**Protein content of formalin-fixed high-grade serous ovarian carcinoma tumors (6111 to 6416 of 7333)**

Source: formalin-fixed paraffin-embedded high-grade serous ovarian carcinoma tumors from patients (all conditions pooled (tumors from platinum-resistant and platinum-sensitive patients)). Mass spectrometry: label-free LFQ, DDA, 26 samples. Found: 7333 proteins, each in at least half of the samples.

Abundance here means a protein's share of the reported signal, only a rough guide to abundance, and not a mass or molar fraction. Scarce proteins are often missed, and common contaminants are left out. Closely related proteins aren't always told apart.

TSC22 domain family protein 2 (TSC22D2)	2.5 ppm, found in 21 of 26
DBH-like monooxygenase protein 1 (MOXD1)	2.5 ppm
Transmembrane protein 223 (TMEM223)	2.5 ppm, found in 24 of 26
Ephrin type-A receptor 2 (EPHA2)	2.5 ppm, found in 21 of 26
Protein FAM118B (FAM118B)	2.5 ppm, found in 23 of 26
Calcium-binding and coiled-coil domain-containing protein 2 (CALCOCO2)	2.5 ppm, found in 17 of 26
tRNA (guanosine(18)-2'-O)-methyltransferase TARBP1 (TARBP1)	2.5 ppm, found in 22 of 26
Ubiquitin domain-containing protein 2 (UBTD2)	2.5 ppm, found in 22 of 26
Box C/D snoRNA protein 1 (ZNHIT6)	2.5 ppm, found in 21 of 26
Mothers against decapentaplegic homolog 5 (SMAD5)	2.5 ppm, found in 22 of 26
Ribosomal protein S6 kinase alpha-4 (RPS6KA4)	2.5 ppm, found in 24 of 26
BET1 homolog (BET1)	2.5 ppm, found in 22 of 26
Phosphatidylinositol-3,5-bisphosphate 3-phosphatase MTMR3 (MTMR3)	2.5 ppm, found in 24 of 26
Pterin-4-alpha-carbinolamine dehydratase 2 (PCBD2)	2.5 ppm, found in 18 of 26
2-(3-amino-3-carboxypropyl)histidine synthase subunit 1 (DPH1)	2.5 ppm, found in 20 of 26
tRNA (adenine(58)-N(1))-methyltransferase, mitochondrial (TRMT61B)	2.5 ppm, found in 20 of 26
EGF domain-specific O-linked N-acetylglucosamine transferase (EOGT)	2.5 ppm, found in 24 of 26
Pleckstrin homology-like domain family A member 3 (PHLDA3)	2.5 ppm, found in 24 of 26
Nischarin (NISCH)	2.5 ppm, found in 24 of 26
Zinc finger and BTB domain-containing protein 11 (ZBTB11)	2.5 ppm, found in 21 of 26
HSPB1-associated protein 1 (HSPBAP1)	2.5 ppm, found in 24 of 26
Zinc finger protein 579 (ZNF579)	2.5 ppm, found in 22 of 26
mRNA-decapping enzyme 1B (DCP1B)	2.5 ppm, found in 23 of 26
Homeobox protein Hox-B4 (HOXB4)	2.5 ppm, found in 19 of 26
Eukaryotic translation initiation factor 1b (EIF1B)	2.5 ppm, found in 22 of 26
cAMP-dependent protein kinase inhibitor gamma (PKIG)	2.5 ppm, found in 20 of 26
Leukosialin (SPN)	2.5 ppm, found in 22 of 26
Torsin-1B (TOR1B)	2.5 ppm, found in 23 of 26
Inositol polyphosphate-4-phosphatase type I A (INPP4A)	2.5 ppm, found in 24 of 26
Protein S100-A12 (S100A12)	2.5 ppm, found in 25 of 26
RalBP1-associated Eps domain-containing protein 2 (REPS2)	2.5 ppm, found in 22 of 26
Macrosialin (CD68)	2.5 ppm, found in 21 of 26
Dematin (DMTN)	2.5 ppm, found in 22 of 26
Ral GTPase-activating protein subunit alpha-1 (RALGAPA1)	2.5 ppm, found in 24 of 26
Squalene monooxygenase (SQLE)	2.5 ppm, found in 23 of 26
Protein S100-P (S100P)	2.5 ppm, found in 22 of 26
E3 ubiquitin-protein ligase RNF14 (RNF14)	2.5 ppm, found in 23 of 26
Sarcoplasmic/endoplasmic reticulum calcium ATPase regulator ARLN (ARLN)	2.4 ppm, found in 23 of 26
Protein FMC1 homolog (FMC1/LUC7L2)	2.4 ppm, found in 19 of 26
Uncharacterized protein (A0A087WT57)	2.4 ppm, found in 20 of 26
Protein phosphatase 1 regulatory subunit 37 (PPP1R37)	2.4 ppm, found in 23 of 26
Probable N-acetyltransferase 14 (NAT14)	2.4 ppm, found in 24 of 26
Alpha-N-acetylgalactosaminide alpha-2,6-sialyltransferase 1 (ST6GALNAC1)	2.4 ppm, found in 24 of 26
Receptor-interacting serine/threonine-protein kinase 3 (RIPK3)	2.4 ppm, found in 21 of 26
Ephrin type-B receptor 4 (EPHB4)	2.4 ppm, found in 20 of 26
Intraflagellar transport protein 140 homolog (IFT140)	2.4 ppm, found in 22 of 26
eIF-2-alpha kinase GCN2 (EIF2AK4)	2.4 ppm, found in 25 of 26
Probable ribosome biogenesis protein RLP24 (RSL24D1)	2.4 ppm, found in 22 of 26
Single Ig IL-1-related receptor (SIGIRR)	2.4 ppm, found in 22 of 26
Schlafen family member 11 (SLFN11)	2.4 ppm, found in 21 of 26
Ras-related protein Rab-33B (RAB33B)	2.4 ppm, found in 24 of 26
Lysine-specific demethylase 4A (KDM4A)	2.4 ppm, found in 24 of 26
Serine/threonine-protein kinase Chk1 (CHEK1)	2.4 ppm, found in 21 of 26
DNA primase large subunit (PRIM2)	2.4 ppm, found in 24 of 26
Pleckstrin homology domain-containing family M member 2 (PLEKHM2)	2.4 ppm, found in 21 of 26
5-taurinomethyluridine-[tRNA] synthase subunit GTPB3, mitochondrial (GTPBP3)	2.4 ppm, found in 22 of 26
AMSH-like protease (STAMBPL1)	2.4 ppm, found in 19 of 26
Non-structural maintenance of chromosomes element 1 homolog (NSMCE1)	2.4 ppm, found in 25 of 26
Ankyrin repeat and SOCS box protein 9 (ASB9)	2.4 ppm, found in 16 of 26
Inter-alpha-trypsin inhibitor heavy chain H5 (ITIH5)	2.4 ppm, found in 23 of 26
Trafficking protein particle complex subunit 13 (TRAPPC13)	2.4 ppm, found in 22 of 26
Nebulette (NEBL)	2.4 ppm, found in 19 of 26
Acyl-coenzyme A thioesterase MBLAC2 (MBLAC2)	2.4 ppm, found in 24 of 26
5-phosphohydroxy-L-lysine phospho-lyase (PHYKPL)	2.4 ppm, found in 25 of 26
Glia-derived nexin (SERPINE2)	2.4 ppm, found in 24 of 26
Mediator of RNA polymerase II transcription subunit 9 (MED9)	2.4 ppm, found in 21 of 26
DNA/RNA-binding protein KIN17 (KIN)	2.4 ppm, found in 18 of 26
Max-binding protein MNT (MNT)	2.4 ppm, found in 24 of 26
Lysophospholipid acyltransferase LPCAT4 (LPCAT4)	2.4 ppm, found in 20 of 26
Ferredoxin-2, mitochondrial (FDX2)	2.4 ppm, found in 18 of 26
Zinc finger protein 629 (ZNF629)	2.4 ppm, found in 21 of 26
Smad nuclear-interacting protein 1 (SNIP1)	2.4 ppm, found in 23 of 26
DNA polymerase subunit gamma-2 (POLG2)	2.4 ppm, found in 23 of 26
Protein arginine N-methyltransferase 6 (PRMT6)	2.4 ppm, found in 23 of 26
Rho guanine nucleotide exchange factor TIAM1 (TIAM1)	2.4 ppm, found in 14 of 26
Tenascin-X (TNXB)	2.4 ppm, found in 23 of 26
Proline-rich protein 15 (PRR15)	2.4 ppm, found in 22 of 26
G patch domain-containing protein 1 (GPATCH1)	2.4 ppm, found in 23 of 26
Transmembrane protein 177 (TMEM177)	2.4 ppm, found in 23 of 26
NADH dehydrogenase [ubiquinone] 1 beta subcomplex subunit 2, mitochondrial (NDUFB2)	2.4 ppm, found in 18 of 26
U4/U6.U5 small nuclear ribonucleoprotein 27 kDa protein (SNRNP27)	2.4 ppm, found in 25 of 26
WD repeat-containing protein 54 (WDR54)	2.4 ppm, found in 24 of 26
Kinesin-like protein KIF1C (KIF1C)	2.4 ppm, found in 23 of 26
Dehydrogenase/reductase SDR family member 13 (DHRS13)	2.4 ppm, found in 23 of 26
Leucine-rich repeat serine/threonine-protein kinase 2 (LRRK2)	2.4 ppm, found in 17 of 26
Calcium-independent phospholipase A2-gamma (PNPLA8)	2.3 ppm, found in 19 of 26
Immunoglobulin heavy variable 3-13 (IGHV3-13)	2.3 ppm, found in 20 of 26
G patch domain-containing protein 11 (GPATCH11)	2.3 ppm, found in 23 of 26
Selenoprotein N (SELENON)	2.3 ppm, found in 18 of 26
Dimethyladenosine transferase 1, mitochondrial (TFB1M)	2.3 ppm, found in 25 of 26
DNA polymerase alpha subunit B (POLA2)	2.3 ppm, found in 22 of 26
Ribonuclease 4 (RNASE4)	2.3 ppm, found in 20 of 26
Leucine-rich melanocyte differentiation-associated protein (LRMDA)	2.3 ppm, found in 17 of 26
ASNSD1 upstream open reading frame protein (ASDURF)	2.3 ppm, found in 16 of 26
Trafficking protein particle complex subunit 2-like protein (TRAPPC2L)	2.3 ppm, found in 23 of 26
Mediator of RNA polymerase II transcription subunit 10 (MED10)	2.3 ppm, found in 24 of 26
Ubiquitin-related modifier 1 (URM1)	2.3 ppm, found in 20 of 26
Alpha-actinin-2 (ACTN2)	2.3 ppm, found in 15 of 26
GTP cyclohydrolase 1 feedback regulatory protein (GCHFR)	2.3 ppm, found in 19 of 26
SAGA-associated factor 29 (SGF29)	2.3 ppm
8-oxo-dGDP phosphatase NUDT18 (NUDT18)	2.3 ppm, found in 24 of 26
Serine/threonine-protein kinase SIK3 (SIK3)	2.3 ppm, found in 22 of 26
Peroxisomal ATPase PEX1 (PEX1)	2.3 ppm, found in 22 of 26
Geminin (GMNN)	2.3 ppm, found in 19 of 26
Rho-related GTP-binding protein RhoF (RHOF)	2.3 ppm, found in 24 of 26
Bifunctional arginine demethylase and lysyl-hydroxylase JMJD6 (JMJD6)	2.3 ppm, found in 17 of 26
Plexin-D1 (PLXND1)	2.3 ppm, found in 20 of 26
Peptidyl-tRNA hydrolase (PTRH1)	2.3 ppm, found in 17 of 26
Transmembrane and coiled-coil domain protein 3 (TMCC3)	2.3 ppm, found in 20 of 26
Endosialin (CD248)	2.3 ppm, found in 22 of 26
Transmembrane and coiled-coil domain-containing protein 4 (TMCO4)	2.3 ppm, found in 19 of 26
Pseudouridylate synthase TRUB2, mitochondrial (TRUB2)	2.3 ppm, found in 18 of 26
Nuclear receptor coactivator 3 (NCOA3)	2.3 ppm, found in 23 of 26
Ganglioside-induced differentiation-associated protein 2 (GDAP2)	2.3 ppm, found in 24 of 26
RNA-binding protein 45 (RBM45)	2.3 ppm, found in 22 of 26
DNA-directed RNA polymerase II subunit GRINL1A (POLR2M)	2.3 ppm, found in 20 of 26
Apolipoprotein M (APOM)	2.3 ppm, found in 20 of 26
DNA repair endonuclease XPF (ERCC4)	2.3 ppm, found in 24 of 26
Ubiquitin-conjugating enzyme E2 variant 1 (UBE2V1)	2.3 ppm, found in 19 of 26
Cell adhesion molecule 4 (CADM4)	2.3 ppm, found in 23 of 26
TNF receptor-associated factor 6 (TRAF6)	2.3 ppm, found in 24 of 26
Myeloblastin (PRTN3)	2.3 ppm, found in 20 of 26
LIM domain-containing protein ajuba (AJUBA)	2.3 ppm, found in 19 of 26
Neutral amino acid transporter A (SLC1A4)	2.3 ppm, found in 19 of 26
Non-structural maintenance of chromosomes element 3 homolog (NSMCE3)	2.3 ppm, found in 24 of 26
Protein furry homolog (FRY)	2.3 ppm, found in 19 of 26
F-BAR and double SH3 domains protein 1 (FCHSD1)	2.3 ppm, found in 23 of 26
Disco-interacting protein 2 homolog C (DIP2C)	2.3 ppm, found in 24 of 26
Toll-like receptor 2 (TLR2)	2.3 ppm, found in 25 of 26
Multimerin-2 (MMRN2)	2.3 ppm, found in 20 of 26
Caspase activity and apoptosis inhibitor 1 (CAAP1)	2.3 ppm, found in 22 of 26
Small integral membrane protein 1 (SMIM1)	2.3 ppm, found in 22 of 26
Leucine-rich repeats and immunoglobulin-like domains protein 1 (LRIG1)	2.3 ppm, found in 17 of 26
Nectin-4 (NECTIN4)	2.3 ppm, found in 20 of 26
MIF4G domain-containing protein (MIF4GD)	2.2 ppm, found in 25 of 26
Dolichyl-diphosphooligosaccharide--protein glycosyltransferase subunit TUSC3 (TUSC3)	2.2 ppm, found in 22 of 26
Rho-related GTP-binding protein RhoB (RHOB)	2.2 ppm, found in 23 of 26
Gastrotropin (FABP6)	2.2 ppm, found in 22 of 26
Calmodulin-regulated spectrin-associated protein 2 (CAMSAP2)	2.2 ppm, found in 23 of 26
Transmembrane protein 131 (TMEM131)	2.2 ppm, found in 23 of 26
Proteasome maturation protein (POMP)	2.2 ppm, found in 21 of 26
Forkhead box protein O3 (FOXO3)	2.2 ppm, found in 20 of 26
Zinc finger protein 503 (ZNF503)	2.2 ppm, found in 22 of 26
Heat shock protein beta-8 (HSPB8)	2.2 ppm, found in 19 of 26
Exostosin-2 (EXT2)	2.2 ppm, found in 22 of 26
Forkhead box protein P1 (FOXP1)	2.2 ppm, found in 22 of 26
Immunoglobulin heavy constant delta (IGHD)	2.2 ppm, found in 17 of 26
Serine/threonine-protein phosphatase 2A 55 kDa regulatory subunit B delta isoform (PPP2R2D)	2.2 ppm, found in 18 of 26
Uncharacterized protein KIAA1671 (KIAA1671)	2.2 ppm, found in 25 of 26
M-phase-specific PLK1-interacting protein (MPLKIP)	2.2 ppm, found in 17 of 26
Mitochondrial import receptor subunit TOM40B (TOMM40L)	2.2 ppm, found in 21 of 26
Vesicle-trafficking protein SEC22a (SEC22A)	2.2 ppm
Protein FAM210A (FAM210A)	2.2 ppm, found in 23 of 26
EEF1A lysine methyltransferase 2 (EEF1AKMT2)	2.2 ppm, found in 20 of 26
DIS3-like exonuclease 1 (DIS3L)	2.2 ppm, found in 20 of 26
Metallothionein-1E (MT1E)	2.2 ppm, found in 24 of 26
E3 ubiquitin-protein ligase RNF5 (RNF5)	2.2 ppm, found in 22 of 26
Glucose-6-phosphate exchanger SLC37A4 (SLC37A4)	2.2 ppm, found in 22 of 26
Lymphoid-specific helicase (HELLS)	2.2 ppm, found in 24 of 26
Sideroflexin-5 (SFXN5)	2.2 ppm, found in 19 of 26
Coordinator of PRMT5 and differentiation stimulator (COPRS)	2.2 ppm, found in 20 of 26
Plexin-A2 (PLXNA2)	2.1 ppm, found in 19 of 26
Capping protein-inhibiting regulator of actin dynamics (CRACD)	2.1 ppm, found in 21 of 26
NADH-ubiquinone oxidoreductase chain 4 (MT-ND4)	2.1 ppm, found in 23 of 26
Protein mab-21-like 4 (MAB21L4)	2.1 ppm, found in 20 of 26
E3 SUMO-protein ligase PIAS3 (PIAS3)	2.1 ppm, found in 17 of 26
V-set and immunoglobulin domain-containing protein 4 (VSIG4)	2.1 ppm, found in 23 of 26
Platelet glycoprotein 4 (CD36)	2.1 ppm, found in 20 of 26
HLA class I histocompatibility antigen, alpha chain F (HLA-F)	2.1 ppm, found in 19 of 26
Rho guanine nucleotide exchange factor 10 (ARHGEF10)	2.1 ppm, found in 25 of 26
Protein angel homolog 2 (ANGEL2)	2.1 ppm, found in 19 of 26
Phosphatidylserine decarboxylase proenzyme, mitochondrial (PISD)	2.1 ppm, found in 22 of 26
DnaJ homolog subfamily C member 16 (DNAJC16)	2.1 ppm, found in 19 of 26
Serine/threonine-protein phosphatase 6 regulatory ankyrin repeat subunit C (ANKRD52)	2.1 ppm, found in 23 of 26
Proline-rich protein 14 (PRR14)	2.1 ppm, found in 22 of 26
Tumor protein p63-regulated gene 1-like protein (TPRG1L)	2.1 ppm, found in 17 of 26
Galactocerebrosidase (GALC)	2.1 ppm, found in 18 of 26
Serine protease HTRA3 (HTRA3)	2.1 ppm, found in 21 of 26
Immunoglobulin lambda variable 1-47 (IGLV1-47)	2.1 ppm, found in 19 of 26
Anterior gradient protein 2 homolog (AGR2)	2.1 ppm, found in 23 of 26
Thyroxine-binding globulin (SERPINA7)	2.1 ppm, found in 23 of 26
ATP-dependent RNA helicase DDX55 (DDX55)	2.1 ppm, found in 22 of 26
Uncharacterized protein C19orf47 (C19orf47)	2.1 ppm, found in 22 of 26
Tripartite motif-containing protein 5 (TRIM5)	2.1 ppm, found in 25 of 26
General transcription factor IIH subunit 1 (GTF2H1)	2.1 ppm, found in 25 of 26
Gamma-glutamylaminecyclotransferase (GGACT)	2.1 ppm, found in 22 of 26
Oxysterol-binding protein-related protein 1 (OSBPL1A)	2.1 ppm, found in 21 of 26
Insulin receptor substrate 2 (IRS2)	2.1 ppm, found in 23 of 26
PAX-interacting protein 1 (PAXIP1)	2.1 ppm, found in 23 of 26
Mannosyl-oligosaccharide 1,2-alpha-mannosidase IB (MAN1A2)	2.1 ppm, found in 25 of 26
Polycomb protein SUZ12 (SUZ12)	2.1 ppm, found in 23 of 26
Apolipoprotein(a) (LPA)	2.1 ppm, found in 18 of 26
Tyrosine-protein phosphatase non-receptor type 18 (PTPN18)	2.1 ppm, found in 24 of 26
Angiopoietin-related protein 2 (ANGPTL2)	2.1 ppm, found in 16 of 26
Tubulin alpha chain-like 3 (TUBAL3)	2.1 ppm, found in 21 of 26
Protein FAM241B (FAM241B)	2.1 ppm, found in 17 of 26
Zinc transporter ZIP6 (SLC39A6)	2.1 ppm, found in 23 of 26
Homeobox protein TGIF2 (TGIF2)	2.1 ppm, found in 17 of 26
Pleckstrin homology-like domain family B member 2 (PHLDB2)	2.1 ppm
Protein LBH (LBH)	2.1 ppm, found in 23 of 26
Lysine-specific demethylase 5A (KDM5A)	2.1 ppm, found in 24 of 26
Uncharacterized protein KIAA0930 (KIAA0930)	2.1 ppm, found in 24 of 26
High affinity cationic amino acid transporter 1 (SLC7A1)	2.1 ppm, found in 22 of 26
PHD finger protein 1 (PHF1)	2.1 ppm, found in 22 of 26
N-acetylglucosamine-1-phosphotransferase subunit gamma (GNPTG)	2.1 ppm, found in 21 of 26
UDP-N-acetylglucosamine transferase subunit ALG13 (ALG13)	2.1 ppm
Mediator of RNA polymerase II transcription subunit 28 (MED28)	2.1 ppm, found in 16 of 26
Haptoglobin-related protein (HPR)	2.1 ppm, found in 22 of 26
Kinesin heavy chain isoform 5C (KIF5C)	2.1 ppm, found in 21 of 26
Hyccin (HYCC1)	2.1 ppm, found in 24 of 26
SH3 domain-binding glutamic acid-rich-like protein 2 (SH3BGRL2)	2.1 ppm, found in 21 of 26
Torsin-3A (TOR3A)	2.1 ppm, found in 21 of 26
Ataxin-1-like (ATXN1L)	2.1 ppm, found in 17 of 26
E3 ubiquitin-protein ligase MSL2 (MSL2)	2 ppm, found in 23 of 26
Threonine--tRNA ligase 2, cytoplasmic (TARS3)	2 ppm, found in 25 of 26
Derlin-2 (DERL2)	2 ppm, found in 23 of 26
Protein C-mannosyl-transferase DPY19L1 (DPY19L1)	2 ppm, found in 20 of 26
Leukocyte receptor cluster member 8 (LENG8)	2 ppm, found in 23 of 26
Protein phosphatase 1 regulatory subunit 12B (PPP1R12B)	2 ppm, found in 21 of 26
Serum response factor-binding protein 1 (SRFBP1)	2 ppm, found in 19 of 26
Pre-mRNA-splicing factor 18 (PRPF18)	2 ppm, found in 20 of 26
E3 ubiquitin-protein ligase makorin-2 (MKRN2)	2 ppm, found in 25 of 26
Testican-2 (SPOCK2)	2 ppm, found in 20 of 26
Cell death regulator Aven (AVEN)	2 ppm, found in 24 of 26
Sorting nexin-29 (SNX29)	2 ppm
Adenylosuccinate synthetase isozyme 1 (ADSS1)	2 ppm, found in 23 of 26
Probable E3 ubiquitin-protein ligase HERC1 (HERC1)	2 ppm, found in 23 of 26
Rab11 family-interacting protein 2 (RAB11FIP2)	2 ppm, found in 21 of 26
Paired box protein Pax-2 (PAX2)	2 ppm, found in 19 of 26
Mitogen-activated protein kinase 7 (MAPK7)	2 ppm, found in 24 of 26
RILP-like protein 1 (RILPL1)	2 ppm, found in 22 of 26
HAUS augmin-like complex subunit 5 (HAUS5)	2 ppm, found in 22 of 26
Thymidine kinase 2, mitochondrial (TK2)	2 ppm, found in 23 of 26
Heat shock 70 kDa protein 12B (HSPA12B)	2 ppm
Dynein regulatory complex subunit 7 (DRC7)	2 ppm, found in 20 of 26
Atrophin-1 (ATN1)	2 ppm, found in 18 of 26
Nucleotide exchange factor SIL1 (SIL1)	2 ppm, found in 17 of 26
Lethal(3)malignant brain tumor-like protein 2 (L3MBTL2)	2 ppm, found in 23 of 26
Cyclin-dependent kinase 18 (CDK18)	2 ppm, found in 15 of 26
Folliculin (FLCN)	2 ppm, found in 18 of 26
Transcriptional repressor NF-X1 (NFX1)	2 ppm, found in 19 of 26
Guanine nucleotide exchange protein SMCR8 (SMCR8)	2 ppm, found in 17 of 26
Proton-coupled zinc antiporter SLC30A5 (SLC30A5)	2 ppm, found in 20 of 26
Triacylglycerol hydrolase DDHD2 (DDHD2)	2 ppm, found in 25 of 26
SAM and SH3 domain-containing protein 1 (SASH1)	2 ppm, found in 21 of 26
Alpha-aminoadipic semialdehyde synthase, mitochondrial (AASS)	2 ppm, found in 23 of 26
Plexin-C1 (PLXNC1)	2 ppm, found in 18 of 26
Integrin alpha-IIb (ITGA2B)	2 ppm, found in 17 of 26
Succinate dehydrogenase cytochrome b560 subunit, mitochondrial (SDHC)	2 ppm, found in 22 of 26
TraB domain-containing protein (TRABD)	2 ppm, found in 20 of 26
Guanine nucleotide-binding protein subunit beta-like protein 1 (GNB1L)	2 ppm, found in 22 of 26
Solute carrier family 35 member F2 (SLC35F2)	2 ppm, found in 19 of 26
Cullin-associated NEDD8-dissociated protein 2 (CAND2)	2 ppm, found in 23 of 26
tRNA N6-adenosine threonylcarbamoyltransferase, mitochondrial (OSGEPL1)	2 ppm, found in 24 of 26
Ras GTPase-activating protein 3 (RASA3)	2 ppm, found in 22 of 26
Melanoma-associated antigen B2 (MAGEB2)	2 ppm, found in 23 of 26
Growth factor receptor-bound protein 10 (GRB10)	2 ppm, found in 24 of 26
GTPase IMAP family member 8 (GIMAP8)	2 ppm, found in 23 of 26
Properdin (CFP)	1.9 ppm, found in 22 of 26
Gigaxonin (GAN)	1.9 ppm, found in 21 of 26
Nuclear receptor-binding factor 2 (NRBF2)	1.9 ppm, found in 25 of 26
Sex comb on midleg-like protein 2 (SCML2)	1.9 ppm, found in 22 of 26
A disintegrin and metalloproteinase with thrombospondin motifs 1 (ADAMTS1)	1.9 ppm, found in 21 of 26
E3 ubiquitin-protein ligase RNF169 (RNF169)	1.9 ppm, found in 23 of 26
GON-4-like protein (GON4L)	1.9 ppm, found in 24 of 26
Ephexin-1 (NGEF)	1.9 ppm, found in 21 of 26
IGHG3	1.9 ppm, found in 20 of 26
Protein EVI2B (EVI2B)	1.9 ppm, found in 22 of 26
Amyloid beta precursor protein binding family B member 2 (APBB2)	1.9 ppm, found in 18 of 26
Cysteine-rich PDZ-binding protein (CRIPT)	1.9 ppm, found in 23 of 26
Endonuclease III-like protein 1 (NTHL1)	1.9 ppm, found in 22 of 26
Latent-transforming growth factor beta-binding protein 4 (LTBP4)	1.9 ppm, found in 24 of 26
Kinesin-like protein KIF15 (KIF15)	1.9 ppm, found in 19 of 26
InaD-like protein (PATJ)	1.9 ppm, found in 23 of 26
PHD finger protein 20-like protein 1 (PHF20L1)	1.9 ppm, found in 18 of 26
cAMP-dependent protein kinase catalytic subunit beta (PRKACB)	1.9 ppm, found in 21 of 26
Calcium homeostasis modulator protein 2 (CALHM2)	1.9 ppm, found in 24 of 26
Iron-sulfur cluster co-chaperone protein HscB (HSCB)	1.9 ppm, found in 24 of 26
Carboxypeptidase M (CPM)	1.9 ppm, found in 23 of 26
Vacuole membrane protein 1 (VMP1)	1.9 ppm, found in 24 of 26
CB1 cannabinoid receptor-interacting protein 1 (CNRIP1)	1.9 ppm, found in 23 of 26
SEC14 domain and spectrin repeat-containing protein 1 (SESTD1)	1.9 ppm, found in 21 of 26
Arginine/serine-rich protein PNISR (PNISR)	1.9 ppm, found in 21 of 26
Aurora kinase A (AURKA)	1.9 ppm, found in 23 of 26
DET1- and DDB1-associated protein 1 (DDA1)	1.9 ppm, found in 20 of 26
Immediate early response 3-interacting protein 1 (IER3IP1)	1.9 ppm, found in 18 of 26
Glial fibrillary acidic protein (GFAP)	1.9 ppm, found in 22 of 26
F-box only protein 4 (FBXO4)	1.9 ppm
Transmembrane protein 41A (TMEM41A)	1.9 ppm, found in 24 of 26
Distal membrane-arm assembly complex protein 2 (DMAC2)	1.9 ppm, found in 17 of 26
Palmitoyltransferase ZDHHC20 (ZDHHC20)	1.9 ppm, found in 22 of 26
UPF0489 protein C5orf22 (C5orf22)	1.9 ppm, found in 25 of 26
Leucine-rich repeat-containing G-protein coupled receptor 5 (LGR5)	1.9 ppm, found in 21 of 26
Phosphatidylinositol 3,4,5-trisphosphate 3-phosphatase and dual-specificity protein phosphatase PTEN (PTEN)	1.9 ppm, found in 16 of 26
Paired amphipathic helix protein Sin3b (SIN3B)	1.9 ppm
Intraflagellar transport protein 80 homolog (IFT80/TRIM59)	1.9 ppm, found in 16 of 26
Phosphoenolpyruvate carboxykinase, cytosolic [GTP] (PCK1)	1.9 ppm, found in 23 of 26
Cathepsin K (CTSK)	1.9 ppm, found in 19 of 26
Protein Churchill (CHURC1)	1.9 ppm, found in 21 of 26
Transcription factor Sp2 (SP2)	1.9 ppm, found in 20 of 26
Tissue-type plasminogen activator (PLAT)	1.9 ppm, found in 19 of 26
Sciellin (SCEL)	1.9 ppm, found in 23 of 26
Steryl-sulfatase (STS)	1.9 ppm, found in 18 of 26
Gamma-aminobutyric acid receptor-associated protein (GABARAP)	1.9 ppm, found in 24 of 26
NF-kappa-B inhibitor epsilon (NFKBIE)	1.9 ppm, found in 24 of 26
Beta-parvin (PARVB)	1.9 ppm, found in 20 of 26